== Homo sapiens Q7Z4X2 (Neuronal protein) ==

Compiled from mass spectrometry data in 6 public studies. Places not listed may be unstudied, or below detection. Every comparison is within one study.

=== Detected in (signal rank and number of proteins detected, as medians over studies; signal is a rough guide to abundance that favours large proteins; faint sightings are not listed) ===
* gingival fibroblasts (Homo sapiens with Human alphaherpesvirus 1)	#1700 of 5200 (1 study)
* neutrophils	#1500 of 2500 (1 study)
* blood platelets	#2000 of 4100 (1 study)
* coronary artery smooth muscle cells	#2200 of 3400 (1 study)
* AML cells	#3200 of 5700 (1 study)
* T2 cells	#3000 of 4700 (1 study)